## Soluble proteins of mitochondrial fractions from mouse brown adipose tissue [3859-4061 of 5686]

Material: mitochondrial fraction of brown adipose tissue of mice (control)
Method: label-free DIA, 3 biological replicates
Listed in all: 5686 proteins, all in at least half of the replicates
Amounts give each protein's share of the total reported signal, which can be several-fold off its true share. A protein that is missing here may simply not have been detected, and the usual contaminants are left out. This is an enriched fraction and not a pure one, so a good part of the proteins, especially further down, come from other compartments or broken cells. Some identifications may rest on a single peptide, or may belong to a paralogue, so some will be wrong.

3859. Trappc10	10 ppm, known location: Golgi
3860. Dmxl2	10 ppm, known location: cytoplasmic vesicle and secretory vesicle
3861. Septin6	10 ppm, known location: cytoplasm and cytoskeleton
3862. Ecpas	10 ppm, known location: endoplasmic reticulum and endosome
3863. Hnrnpl	10 ppm, known location: nucleus and nucleoplasm
3864. Slc25a33	10 ppm, known location: mitochondrion
3865. Map2k6	10 ppm, known location: nucleus and cytoplasm
3866. Mbl1	10 ppm, known location: secreted
3867. Sbds	10 ppm, known location: cytoplasm and nucleus
3868. Cacna2d1	10 ppm, known location: membrane and cell membrane
3869. Ephb4	10 ppm, known location: cell membrane
3870. Osgep	10 ppm, known location: cytoplasm and nucleus
3871. Smpd4	10 ppm, known location: endoplasmic reticulum and Golgi
3872. Slc38a10	10 ppm, known location: membrane
3873. Urod	10 ppm, known location: cytoplasm and cytosol
3874. Mras	10 ppm, known location: cell membrane
3875. Ube2g2	10 ppm, known location: endoplasmic reticulum and lipid droplet
3876. Szt2	10 ppm, known location: lysosome and peroxisome
3877. Arhgef7	10 ppm, known location: cell junction and focal adhesion
3878. Nwd1	10 ppm, known location: cytoplasm and cytosol
3879. Efhd2	10 ppm
3880. Strap	10 ppm, known location: cytoplasm and nucleus
3881. Pxk	10 ppm, known location: cytoplasm and cell membrane
3882. Nxf1	10 ppm, known location: nucleus and nucleoplasm
3883. Casp12	10 ppm
3884. Trappc12	10 ppm, known location: endoplasmic reticulum and nucleus
3885. Pip4k2b	10 ppm, known location: endoplasmic reticulum and cell membrane
3886. Sash1	10 ppm, known location: cytoplasm
3887. Alox15	10 ppm, known location: cytoplasm and cytosol
3888. Serpine2	10 ppm, known location: secreted and extracellular space
3889. Sytl4	10 ppm, known location: membrane and cytoplasmic vesicle
3890. Rab3b	10 ppm, known location: cell membrane and Golgi
3891. Elp1	10 ppm, known location: cytoplasm and nucleus
3892. Fhip2b	10 ppm
3893. Txnl1	10 ppm, known location: cytoplasm and nucleus
3894. Slc5a6	10 ppm, known location: cell membrane and apical cell membrane
3895. Mthfd1l	10 ppm, known location: mitochondrion
3896. Rigi	10 ppm, known location: cytoplasm and cell projection
3897. Elmo1	10 ppm, known location: cytoplasm and cell membrane
3898. Gstt3	10 ppm, known location: cytoplasm
3899. Mpp2	10 ppm, known location: cell projection and dendrite
3900. Rexo2	10 ppm, known location: mitochondrion and cytoplasm
3901. Sec24d	10 ppm
3902. Efemp1	10 ppm, known location: secreted and extracellular space
3903. Agpat5	10 ppm, known location: endoplasmic reticulum and nucleus
3904. Tmem53	10 ppm, known location: nucleus
3905. Erlec1	10 ppm, known location: endoplasmic reticulum
3906. Hmcn2	10 ppm, known location: secreted and extracellular space
3907. Clic4	10 ppm, known location: cytoplasm and cytoskeleton
3908. Cotl1	10 ppm, known location: cytoplasm and cytoskeleton
3909. Mcm3	10 ppm, known location: nucleus and chromosome
3910. C1qtnf9	10 ppm, known location: secreted
3911. Sec14l4	10 ppm
3912. Dock9	10 ppm
3913. Mob2	10 ppm, known location: nucleus and cytoplasm
3914. Plaa	10 ppm, known location: nucleus and cytoplasm
3915. Ctif	10 ppm
3916. Stat5b	10 ppm, known location: cytoplasm and nucleus
3917. Faf1	10 ppm, known location: nucleus
3918. Casq2	10 ppm, known location: sarcoplasmic reticulum lumen
3919. Ppp1r3d	10 ppm
3920. Abraxas2	10 ppm, known location: cytoplasm and nucleus
3921. Myorg	10 ppm, known location: nucleus and endoplasmic reticulum
3922. Atxn2l	10 ppm, known location: membrane and cytoplasm
3923. Pcdh1	10 ppm
3924. Plekho1	10 ppm, known location: cell membrane and nucleus
3925. Prkar1a	10 ppm, known location: cell membrane
3926. Igsf8	10 ppm, known location: cell membrane
3927. G6pc3	10 ppm, known location: endoplasmic reticulum
3928. Lsm3	10 ppm, known location: nucleus
3929. Capn7	10 ppm, known location: nucleus
3930. Trip11	10 ppm
3931. Syvn1	10 ppm, known location: endoplasmic reticulum
3932. Pxmp2	10 ppm
3933. Ergic3	10 ppm, known location: endoplasmic reticulum and Golgi
3934. Hnrnpr	10 ppm
3935. Clcc1	10 ppm, known location: endoplasmic reticulum
3936. Erh	10 ppm, known location: nucleus
3937. Angptl2	10 ppm, known location: secreted
3938. Ankrd17	10 ppm, known location: cytoplasm and nucleus
3939. Wdr13	10 ppm, known location: nucleus
3940. Arhgap26	10 ppm, known location: cell junction and focal adhesion
3941. Prmt5	10 ppm, known location: cytoplasm and nucleus
3942. Slc12a4	10 ppm, known location: cell membrane
3943. Slc39a7	10 ppm, known location: endoplasmic reticulum and Golgi
3944. Fcer1g	10 ppm, known location: cell membrane
3945. Ebf2	9.9 ppm, known location: nucleus
3946. Nek7	9.9 ppm, known location: nucleus and cytoplasm
3947. Ly6a	9.9 ppm, known location: cell membrane
3948. Tmem161b	9.9 ppm, known location: cell membrane
3949. Nf2	9.9 ppm, known location: cell membrane and cell projection
3950. Ghdc	9.9 ppm, known location: endoplasmic reticulum and nucleus
3951. Ttc13	9.9 ppm
3952. Seh1l	9.9 ppm, known location: chromosome and centromere
3953. Golim4	9.9 ppm
3954. Atp6ap1	9.9 ppm, known location: endoplasmic reticulum and cytoplasmic vesicle
3955. Trappc6a	9.9 ppm, known location: Golgi and endoplasmic reticulum
3956. Eif4e2	9.9 ppm, known location: cytoplasm and p-body
3957. Rabl3	9.9 ppm
3958. Pmm2	9.9 ppm, known location: cytoplasm
3959. Trub2	9.9 ppm, known location: mitochondrion
3960. Prg2	9.9 ppm, known location: secreted
3961. Iqsec2	9.9 ppm, known location: cytoplasm
3962. Cntfr	9.9 ppm, known location: cell membrane
3963. Lyrm9	9.9 ppm
3964. Flnc	9.9 ppm, known location: cytoplasm and membrane
3965. Dhx36	9.9 ppm, known location: nucleus and cytoplasm
3966. Eipr1	9.9 ppm, known location: Golgi
3967. Ube2r2	9.8 ppm
3968. Trim47	9.8 ppm, known location: cytoplasm and nucleus
3969. Cers5	9.8 ppm, known location: endoplasmic reticulum
3970. Nprl3	9.8 ppm, known location: lysosome
3971. Siglec1	9.8 ppm, known location: cell membrane and secreted
3972. Lims2	9.8 ppm, known location: cell junction and focal adhesion
3973. Tpm2	9.8 ppm, known location: cytoplasm and cytoskeleton
3974. Cyria	9.8 ppm, known location: membrane
3975. Tmem87b	9.8 ppm, known location: Golgi
3976. Nufip2	9.8 ppm, known location: nucleus and cytoplasm
3977. Map1b	9.8 ppm, known location: cytoplasm and cytoskeleton
3978. Cdk4	9.8 ppm, known location: cytoplasm and nucleus
3979. Plxdc2	9.8 ppm, known location: membrane
3980. Meak7	9.8 ppm, known location: membrane and cytoplasm
3981. Trip10	9.7 ppm, known location: cytoplasm and cytoskeleton
3982. Pdss1	9.7 ppm, known location: mitochondrion
3983. Adgre5	9.7 ppm, known location: cell membrane and secreted
3984. Pigx	9.7 ppm, known location: endoplasmic reticulum
3985. Asl	9.7 ppm
3986. Sec22a	9.7 ppm, known location: endoplasmic reticulum
3987. Fam210b	9.7 ppm, known location: mitochondrion
3988. Il6st	9.7 ppm, known location: cell membrane
3989. Hcls1	9.7 ppm, known location: mitochondrion
3990. Eif4b	9.7 ppm
3991. Gulp1	9.7 ppm, known location: cytoplasm
3992. Lyz2	9.7 ppm, known location: secreted
3993. Ddx28	9.7 ppm, known location: nucleus and mitochondrion
3994. Puf60	9.7 ppm, known location: nucleus
3995. Dus3l	9.7 ppm
3996. Sel1l	9.7 ppm, known location: endoplasmic reticulum
3997. Usp4	9.7 ppm, known location: cytoplasm and nucleus
3998. Calcrl	9.7 ppm, known location: cell membrane
3999. Ddx21	9.6 ppm, known location: nucleus and nucleolus
4000. Add3	9.6 ppm, known location: cytoplasm and cytoskeleton
4001. Pea15	9.6 ppm, known location: cytoplasm
4002. Eif3h	9.6 ppm, known location: cytoplasm
4003. Twf2	9.6 ppm, known location: cytoplasm and cytoskeleton
4004. Camk2b	9.6 ppm
4005. Gramd4	9.6 ppm, known location: mitochondrion and endoplasmic reticulum
4006. Wdr59	9.6 ppm, known location: lysosome
4007. Cul1	9.6 ppm
4008. Dmxl1	9.6 ppm
4009. Tvp23b	9.6 ppm, known location: membrane
4010. Fnta	9.6 ppm
4011. Pspc1	9.6 ppm, known location: nucleus and nucleolus
4012. Gsk3a	9.6 ppm
4013. Ptgis	9.6 ppm, known location: endoplasmic reticulum
4014. Relch	9.6 ppm, known location: recycling endosome and Golgi
4015. Npm1	9.6 ppm, known location: nucleus and nucleolus
4016. Coq2	9.6 ppm, known location: mitochondrion
4017. Isg15	9.6 ppm, known location: cytoplasm and secreted
4018. Arhgdib	9.6 ppm, known location: cytoplasm and cytosol
4019. Clstn3	9.6 ppm, known location: postsynaptic cell membrane and endoplasmic reticulum
4020. Arhgap24	9.6 ppm
4021. Ap5s1	9.5 ppm
4022. Prkcq	9.5 ppm, known location: cytoplasm and cell membrane
4023. Khdrbs1	9.5 ppm, known location: nucleus and cytoplasm
4024. Plxnb2	9.5 ppm, known location: cell membrane
4025. Eva1b	9.5 ppm, known location: membrane
4026. Ptpn11	9.5 ppm, known location: cytoplasm
4027. C9orf72	9.5 ppm, known location: nucleus and cytoplasm
4028. Adam15	9.5 ppm, known location: endomembrane system and cell junction
4029. Ngly1	9.5 ppm, known location: cytoplasm
4030. Map4k2	9.5 ppm, known location: cytoplasm and basolateral cell membrane
4031. Cblb	9.5 ppm, known location: cytoplasm
4032. Cln8	9.5 ppm, known location: endoplasmic reticulum
4033. Snx21	9.5 ppm, known location: cytoplasmic vesicle membrane and early endosome membrane
4034. Neo1	9.5 ppm
4035. Ass1	9.5 ppm, known location: cytoplasm and cytosol
4036. Creld2	9.5 ppm, known location: endoplasmic reticulum
4037. Wwp1	9.5 ppm, known location: cytoplasm and cell membrane
4038. Nnt	9.5 ppm, known location: mitochondrion
4039. Prep	9.5 ppm, known location: cytoplasm
4040. Arhgap6	9.5 ppm, known location: cytoplasm
4041. Psmb4	9.4 ppm, known location: cytoplasm and nucleus
4042. Stk3	9.4 ppm, known location: cytoplasm and nucleus
4043. Rab32	9.4 ppm, known location: mitochondrion and cytoplasmic vesicle
4044. Tut7	9.4 ppm, known location: cytoplasm
4045. Naa50	9.4 ppm, known location: cytoplasm and nucleus
4046. Reep3	9.4 ppm, known location: endoplasmic reticulum
4047. Fnbp1	9.4 ppm, known location: cytoplasm and cytoskeleton
4048. Lrrn4cl	9.4 ppm, known location: membrane
4049. Camlg	9.4 ppm, known location: endoplasmic reticulum
4050. Pacs2	9.4 ppm, known location: endoplasmic reticulum and mitochondrion
4051. Col18a1	9.4 ppm, known location: secreted and extracellular space
4052. Phpt1	9.4 ppm, known location: cytoplasm
4053. Stambp	9.4 ppm, known location: nucleus and membrane
4054. Ppcs	9.4 ppm
4055. Prkci	9.4 ppm, known location: cytoplasm and membrane
4056. Mrap	9.4 ppm, known location: cell membrane and endoplasmic reticulum
4057. Rcn2	9.4 ppm, known location: endoplasmic reticulum
4058. Nnmt	9.4 ppm, known location: cytoplasm
4059. Hmbs	9.4 ppm, known location: cytoplasm and cytosol
4060. Tanc1	9.4 ppm, known location: postsynaptic density
4061. Trim3	9.4 ppm, known location: cytoplasm and early endosome